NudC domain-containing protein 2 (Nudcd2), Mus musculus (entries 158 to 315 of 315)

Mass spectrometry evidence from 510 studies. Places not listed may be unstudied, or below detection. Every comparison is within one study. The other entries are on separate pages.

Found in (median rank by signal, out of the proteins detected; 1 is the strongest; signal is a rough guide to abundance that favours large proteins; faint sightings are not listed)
skeletal muscle [#2200 of 4200 (6 studies, 1500 to 3700)]
brain [#2600 of 5900 (20 studies, middle half 2100 to 3300)]
alveolar macrophages [#2200 of 4000 (1 study)]
cecum [#2200 of 4200 (1 study)]
pelvis [#2700 of 6100 (1 study)]
spinal cord [#2000 of 3500 (3 studies, 1800 to 3200)]
hepatoma cells [#3200 of 8600 (1 study)]
T-cell blasts [#2200 of 4100 (1 study)]
cerebral cortex [#2900 of 6900 (6 studies, 2100 to 5200)]
microglia [#2800 of 6300 (7 studies, 2200 to 4100)]
kidney medullary cells [#2300 of 4200 (1 study)]
adipose tissue [#2800 of 6500 (1 study)]
cortex [#2900 of 6700 (1 study)]
bone marrow-derived dendritic cells [#2000 of 3200 (1 study)]
spinal cord macrophages [#3300 of 8400 (1 study)]
activated B cells [#3200 of 7800 (2 studies, 2300 to 4000)]
cortical neurons [#2700 of 5800 (6 studies, 1400 to 3600)]
femur [#2800 of 6200 (1 study)]
dentate gyrus [#2200 of 3800 (2 studies, 1400 to 3000)]
spermatogonia [#2800 of 5900 (2 studies, 2700 to 2800)]
visceral adipose tissue [#2900 of 6400 (2 studies, 2700 to 3100)]
bone marrow pro/pre-B cells [#2400 of 4200 (1 study)]
gastrocnemius muscle [#2500 of 4700 (2 studies, 2300 to 2700)]
cortical GFP-negative cells [#2300 of 3900 (2 studies, 2100 to 2500)]
pancreatic islets [#3100 of 7200 (4 studies, 2100 to 3800)]
midbrain [#2600 of 5100 (1 study)]
intestinal epithelial cells [#3200 of 7300 (1 study)]
forebrain [#3300 of 7600 (1 study)]
left ventricle [#2600 of 4900 (4 studies, 2000 to 3200)]
preosteoclasts [#2800 of 5600 (1 study)]
lens [#2100 of 3200 (1 study)]
brown adipose tissue [#2800 of 5300 (6 studies, 2100 to 3900)]
diaphragm [#3000 of 6100 (1 study)]
hippocampus [#2900 of 6000 (17 studies, middle half 2400 to 3400)]
cortico-hippocampal neurons [#2300 of 3800 (1 study)]
osteoclasts [#2200 of 3400 (1 study)]
soleus muscle [#2700 of 4800 (5 studies, 1600 to 2800)]
forearm bone [#3100 of 6400 (1 study)]
colon [#3700 of 8800 (3 studies, 3100 to 4200)]
podocytes [#3400 of 7400 (1 study)]
peritoneal exudate cells [#2700 of 4700 (1 study)]
bone marrow monocytes [#2500 of 4100 (1 study)]
colon epithelial cells [#3000 of 5800 (2 studies, 1500 to 4600)]
forepaw [#2300 of 3500 (1 study)]
striatum [#3100 of 5700 (5 studies, 2000 to 5300)]
fibroblasts [#3200 of 6400 (2 studies, 3100 to 3400)]
small intestine epithelium [#2600 of 4200 (2 studies, 2000 to 3300)]
Hoxb8-derived neutrophils [#2600 of 3900 (1 study)]
retina [#3000 of 5300 (6 studies, 2600 to 3600)]
nucleus accumbens [#3000 of 5400 (1 study)]
left atrium [#3000 of 5500 (1 study)]
spinal cord neural stem cells [#3000 of 5400 (1 study)]
brain endothelial cells [#3100 of 5500 (3 studies, 2100 to 3500)]
spinal cord stem cell cultures [#2900 of 4900 (1 study)]
peritoneal mast cells [#2800 of 4700 (1 study)]
right ventricle [#2900 of 4900 (3 studies, 2200 to 3300)]
induced regulatory T cells [#2600 of 3800 (1 study)]
heart left ventricle [#2800 of 4200 (3 studies, 1800 to 3300)]
right atrium [#3200 of 5500 (2 studies, 2900 to 3400)]
submandibular gland [#2700 of 3900 (1 study)]
prefrontal cortex [#3400 of 6200 (3 studies, 3200 to 4000)]
sublingual gland [#2700 of 3900 (1 study)]
lung adenocarcinoma cells [#3200 of 5500 (1 study)]
round spermatids [#3400 of 6100 (2 studies, 2500 to 4300)]
activated splenocytes [#3100 of 5000 (1 study)]
lung neutrophils [#2900 of 4200 (1 study)]
MIN6 cells [#4100 of 8300 (1 study)]
calvaria [#3100 of 4600 (1 study)]
corpus callosum [#3100 of 4500 (1 study)]
testis [#3900 of 7200 (5 studies, 2000 to 4700)]
cardiomyocytes [#3500 of 5800 (2 studies, 3200 to 3800)]
dorsal root ganglion [#4400 of 8800 (2 studies, 4300 to 4400)]
thoracic aorta [#4200 of 7900 (1 study)]
cultured microglia [#4000 of 7000 (1 study)]
glomeruli [#4800 of 9700 (1 study)]
thalamus [#4800 of 8800 (1 study)]
distal colon [#4000 of 6000 (1 study)]
spermatocytes [#4300 of 7000 (1 study)]
proximal colon [#4000 of 5900 (1 study)]
NSC-34 cells [#4100 of 6300 (1 study)]
ML-1 cells [#4400 of 7100 (1 study)]
B cells [#4400 of 6800 (2 studies, 3700 to 5100)]
liver sinusoidal endothelial cells [#4500 of 6500 (1 study)]
primary neurons [#5300 of 9200 (1 study)]
embryo head [#4900 of 7400 (1 study)]

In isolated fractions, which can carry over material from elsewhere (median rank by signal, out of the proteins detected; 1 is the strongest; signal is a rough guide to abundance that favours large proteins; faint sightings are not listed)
stem cells, chromatin [#300 of 4300 (1 study)]
cancer-associated fibroblasts, culture medium [#330 of 3400 (1 study)]
liver, extracellular matrix [#350 of 2800 (1 study)]
9091 pancreatic cancer cells, culture medium [#390 of 2700 (1 study)]
bone marrow, cytoplasm [#870 of 7300 (1 study)]
embryonic stem cells, chromatin [#1000 of 7900 (1 study)]
small intestinal epithelial cells, cytosol [#890 of 4900 (1 study)]
mesothelial cells, cytosol [#890 of 4200 (1 study)]
embryonic stem cells, nucleus [#1100 of 4200 (1 study)]
kidney, nuclear extract [#1500 of 7200 (1 study)]
early differentiated embryonic stem cells, chromatin [#1200 of 4200 (1 study)]
C2C12 cells, cytoplasm [#1700 of 6900 (1 study)]
brain microvessels, microvascular fragments [#1900 of 9100 (1 study)]
liver, nuclear extract [#1700 of 6500 (1 study)]
bone marrow, membranes [#2100 of 8900 (1 study)]
lung, nuclear extract [#2100 of 7400 (1 study)]

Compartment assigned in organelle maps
cytosol [E14TG2a cells]

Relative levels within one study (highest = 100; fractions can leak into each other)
thymus 100, spleen 34, lung 16
blastocyst 100, morula 65, 8-cell embryo 52, MII oocytes 49, down to 4-cell embryo 46
BV-2 cells 100, microglia 26, cultured microglia 9
liver 100, gonadal adipose tissue 84, spleen 77, subcutaneous white adipose tissue 73, down to lung 38
sciatic nerve 100, paw skin 63, dorsal spinal cord 63, dorsal root ganglion 33
fractions of neural stem cells: cytosol 100, whole 49, nucleus 12
fractions of 4T1 cells: large extracellular vesicles 100, small extracellular vesicles 90, blebbisomes 76, motile vesicles 30, down to 2800 g pellet 23

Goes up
activated vs naive [primary B cells from mouse lymph nodes]: 2.9-fold (n=3)
anti-CD40 (40 h) vs naive [B cells purified from lymph nodes of adult C57BL/6 mice]: 1.5-fold (n=3)
anti-CD40 + IL-4 (40 h) vs naive [B cells purified from lymph nodes of adult C57BL/6 mice]: 2.3-fold (n=3)
anti-IgM (40 h) vs naive [B cells purified from lymph nodes of adult C57BL/6 mice]: 2.8-fold (n=3)
anti-IgM + anti-CD40 (40 h) vs naive [B cells purified from lymph nodes of adult C57BL/6 mice]: 3.5-fold (n=3); this study has 2 more such comparisons
blastocyst vs full-grown oocyte [blastocysts from C57BL/6J female x PWK/PhJ male mice, cultured in vitro from 8-cell embryos vs full-grown oocytes of C57BL/6J female mice]: 2.4-fold (n=2)
day 3 vs day 0 of reprogramming, wild-type [mouse embryonic fibroblasts and early iPSC colonies during reprogramming with Yamanaka factors]: 2.6-fold (n=3)
day 3 vs day 0 of reprogramming, CYLD-deficient [mouse embryonic fibroblasts and early iPSC colonies during reprogramming with Yamanaka factors]: 2.7-fold (n=3)
LPS (6 h) vs untreated [immortalized mouse macrophages (wild type)]: 1.6-fold (n=3)
LPS (24 h) vs untreated [immortalized mouse macrophages (wild type)]: 1.5-fold (n=3)
high-fat diet-induced obesity vs chow-fed control [inguinal white adipose tissue of adult male C57BL/6J mice]: 2.3-fold (n=5)
ethanol vs untreated, in wild-type cells [mouse kidney medullary (KM) cells]: 3.6-fold (n=3)
ethanol vs untreated, in Bbs4 knockout cells [mouse kidney medullary (KM) cells]: 2.3-fold (n=3)
liver-specific Lonp1 knockout vs wild type [liver of mice]: 1.6-fold (n=3)
hepatocyte-specific Atg7 knockout vs control [cytoplasmic fraction of livers from 3-month-old C57BL/6 mice]: 1.8-fold
hepatocyte Atg7 knockout with p62 S351A vs control [cytoplasmic fraction of livers from 3-month-old C57BL/6 mice]: 1.7-fold
chronic hypoxia vs standard chow diet (normoxia) [right ventricle of adult mice]: 2-fold (n=4)
round spermatids vs late diplotene spermatocytes [sorted male germ cells from mouse testis]: 2.9-fold (n=3)
activated (CD11a-positive) vs control (CD11a-negative) CD4+ T cells, in P2rx7 knockout mice [flow-sorted splenic CD4+ T cells from Plasmodium chabaudi-infected mice at day 6 of infection]: 1.6-fold (n=3)

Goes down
low-quality vs standard-quality feeder layer, medium at 16 h [conditioned medium of lethally irradiated mouse 3T3-J2 fibroblast feeder cells]: 2.4-fold (n=3)
Myc knockout vs control [splenic follicular B cells from mice, sorted and activated in culture with anti-IgM and IL-4 for 24 h]: 2.4-fold (n=3)
Compound 27 Elovl1 inhibitor (7 days) vs vehicle [membrane fraction of bone marrow cells from INR leukemic mice co-cultured with bone marrow endothelial cells]: 1.5-fold (n=3)
wild-type C. rodentium-attached cells (6 dpi) vs uninfected [EpCAM+ colonic epithelial cells sorted from distal colon of C57BL/6 mice]: 2.6-fold (n=3)
CRM12 C. rodentium-attached cells (6 dpi) vs uninfected [EpCAM+ colonic epithelial cells sorted from distal colon of C57BL/6 mice]: 2.2-fold (n=3)
C. rodentium-attached vs non-attached cells, wild-type infection at 6 dpi [EpCAM+ colonic epithelial cells sorted from distal colon of C57BL/6 mice]: 2.6-fold (n=3)
C. rodentium-attached vs non-attached cells, CRM12 infection at 6 dpi [EpCAM+ colonic epithelial cells sorted from distal colon of C57BL/6 mice]: 2.1-fold (n=3)
Usp30 knockout vs wild type, IL-2 maintained [in vitro activated cytotoxic T lymphocytes from mouse, maintained in IL-2]: 1.5-fold (n=4)
CYLD-deficient vs wild-type, day 3 of reprogramming [mouse embryonic fibroblasts and early iPSC colonies during reprogramming with Yamanaka factors]: 1.6-fold (n=3)
day 4 neutrophils vs day 0 progenitors, control cells [neutrophils differentiated from mouse Hoxb8 cells for 4 days vs mouse Hoxb8 cell-derived progenitors, before differentiation]: 1.8-fold (n=3)
osmotic stress (sucrose 450 mosm/L, 24 h) vs control medium, both mock transfected [mouse embryonic fibroblast (MEF) cells]: 2.1-fold (n=5)
osmotic stress (sucrose 450 mosm/L, 24 h) vs control medium, both Bpgm knockdown [mouse embryonic fibroblast (MEF) cells]: 1.5-fold (n=5)
valinomycin vs vehicle [mouse NIH-3T3 fibroblasts]: quantified only in DMSO control (n=3)
cycloheximide vs control [mouse NIH/3T3 fibroblasts]: 1.8-fold (n=4)
DMXAA (4 h) vs DMSO [serum-free conditioned medium of mouse RAW264.7 macrophage cells]: 2-fold (n=3)
early diplotene vs late pachytene spermatocytes [sorted male germ cells from mouse testis]: 1.8-fold (n=3)
fluvastatin pre-treatment vs none, both LPS + IL-4 in normal medium [splenic B cells from adult C57BL/6J mice]: 1.6-fold (n=4)

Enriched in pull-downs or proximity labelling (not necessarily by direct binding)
astrocyte TurboID pull-down vs tdTomato control pull-down, both PBS-injected [streptavidin pull-downs of biotinylated proteins from cortex of adult mice with astrocyte-specific AAV expression]: 5.5-fold (n=3)
astrocyte TurboID pull-down vs tdTomato control pull-down, both LPS-injected [streptavidin pull-downs of biotinylated proteins from cortex of adult mice with astrocyte-specific AAV expression]: 14-fold (n=3)
wild-type Morc3-3xFLAG rescue pull-down vs untagged control pull-down [anti-FLAG pull-downs from crosslinked chromatin of mouse embryonic stem cells]: quantified only in Morc3 wt rescue (n=3)
BirA*-ILK proximity labelling vs BirA* control [streptavidin pull-downs of biotinylated proteins from mouse im-PSC-C2 pancreatic fibroblasts]: quantified only in ILK bait (n=3)

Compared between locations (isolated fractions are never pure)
MoVes vs small EVs [extracellular vesicles from mouse 4T1 breast cancer cells]: 2.7-fold lower (n=3)
MoVes vs large EVs [extracellular vesicles from mouse 4T1 breast cancer cells]: 3.7-fold lower (n=3)
dorsal spinal cord vs dorsal root ganglia [Mus musculus]: 1.9-fold higher (n=6)
kidney vs brain [Mus musculus]: 1.3-fold lower (n=2)
lung vs liver, ZT10 [Mus musculus nuclear extract]: 2.5-fold lower (n=3)
nucleus vs whole cell input [mouse neural stem cells]: 4-fold lower (n=4)
nucleus vs cytosol [mouse neural stem cells]: 8.2-fold lower (n=4)
thymus vs spleen [Mus musculus]: 2.5-fold higher (n=3)

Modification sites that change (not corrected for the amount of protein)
S49 phosphorylation (Q9CQ48): ruxolitinib and EPO vs EPO alone, wild-type JAK2 [mouse Ba/F3 pro-B cells expressing JAK2]: 1.8-fold lower (n=4)